# SER2 – Phosphoserine phosphatase, Saccharomyces cerevisiae

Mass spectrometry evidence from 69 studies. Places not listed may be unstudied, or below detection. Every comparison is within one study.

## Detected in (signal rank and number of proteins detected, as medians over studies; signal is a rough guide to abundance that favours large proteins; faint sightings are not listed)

- cultured cells: #1100 of 3300 (67 studies, middle half 860 to 1500)

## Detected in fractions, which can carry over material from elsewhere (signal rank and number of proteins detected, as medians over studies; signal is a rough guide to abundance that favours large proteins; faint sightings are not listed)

- cultured cells, cytosol: #520 of 2600 (1 study)
- cultured cells, soluble fraction: #570 of 2700 (1 study)

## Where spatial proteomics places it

- cytosol: yeast cells

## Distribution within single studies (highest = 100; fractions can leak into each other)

- fractions of cultured cells: whole 100, crude membranes 13, ER membranes, Rtn1 immunoisolation 7, carbonate-washed membranes 4
- fractions of cultured cells: cytosol 100, 3,000 g pellet 26, 6,000 g pellet 21, 12,000 g pellet 20, down to 78,000 g pellet 2

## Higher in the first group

- Saccharomyces cerevisiae P1 strain colonies grown 4 days on GMA medium; psr1 psr2 double deletion vs wild type: 1.7x (n=3)
- soluble fraction of Saccharomyces cerevisiae cultures; 46 °C for 10 min vs 25 °C: 1.7x (n=3)
- clarified lysate of Saccharomyces cerevisiae BY4742 cells from log-phase culture; desiccated and rehydrated soluble fraction vs total lysate: 1.7x (n=3)

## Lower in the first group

- Saccharomyces cerevisiae cells; ethanol vs glucose as carbon source, wild type: 6.9x (n=4)

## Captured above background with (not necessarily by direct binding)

- streptavidin pull-downs from Saccharomyces cerevisiae cells overexpressing Pex3 under the TEF1 promoter, grown in YPAD with biotin; Pex3-TurboID pull-down vs control without TurboID, both with 100 µM biotin for 3 h: quantified only in Pex3-TurboID (n=3)

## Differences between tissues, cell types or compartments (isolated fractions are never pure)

- Saccharomyces cerevisiae cells expressing Elo3 bait grown in SCD complete medium; Elo3-isolated ER membranes vs whole cell lysate: 8.6x lower (n=3)
- Saccharomyces cerevisiae cells expressing Rtn1 bait grown in SCD complete medium; Rtn1-isolated ER membranes vs whole cell lysate: 6.4x lower (n=3)